**Uncharacterized protein (CHCHD3) in Gallus gallus [A0A1L1RNV8]**

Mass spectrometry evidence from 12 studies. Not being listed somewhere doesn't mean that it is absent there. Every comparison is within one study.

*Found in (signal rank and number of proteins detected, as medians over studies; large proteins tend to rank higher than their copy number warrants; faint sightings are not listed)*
- breast muscle: rank 400 of 1300 (1 study)
- midbrain: rank 900 of 5800 (1 study)
- liver: rank 690 of 3300 (2 studies, 470 to 920)
- chondrogenic micromass culture: rank 980 of 5900 (1 study)
- DT40 cells: rank 1300 of 5100 (2 studies, 740 to 1900)
- brain: rank 1600 of 6300 (1 study)
- embryonic fibroblasts: rank 1100 of 2300 (1 study)
- bursa of Fabricius (Gallus gallus with Reticuloendotheliosis virus): rank 3100 of 5600 (1 study)

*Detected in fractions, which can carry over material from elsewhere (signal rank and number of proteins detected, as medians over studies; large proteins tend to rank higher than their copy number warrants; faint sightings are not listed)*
- pectoralis major muscle, sarcoplasmic reticulum: rank 290 of 1700 (1 study)

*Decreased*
- day 6 vs day 1 of chondrogenic culture — chondrogenic micromass cultures from chicken embryonic limb bud chondroprogenitor cells — 4.6-fold (n=3)

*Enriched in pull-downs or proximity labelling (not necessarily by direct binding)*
- anti-GFP pull-down of PCM1-GFP vs IgG control pull-down — pull-downs of centriolar satellites from sucrose gradient fractions of chicken DT40 cells expressing PCM1-GFP — 8.7-fold (n=5)

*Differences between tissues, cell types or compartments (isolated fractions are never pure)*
- migrasomes (trypsin) vs cell body — Gallus gallus embryo cells — 1.4-fold higher (n=2)